# PBANKA_0712600, 14-3-3 protein in Plasmodium berghei

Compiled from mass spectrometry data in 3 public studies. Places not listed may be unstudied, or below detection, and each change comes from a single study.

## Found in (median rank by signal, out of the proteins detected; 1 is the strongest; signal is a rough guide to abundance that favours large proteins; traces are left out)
  zygotes — rank 11 of 1200 (1 study)
  schizonts — rank 49 of 1800 (1 study)
  salivary gland (Anopheles gambiae with Plasmodium berghei) — rank 580 of 3000 (1 study)

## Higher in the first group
  salivary glands of adult female Anopheles gambiae mosquitoes | Plasmodium berghei infection vs uninfected | quantified only in P. berghei infected (n=3)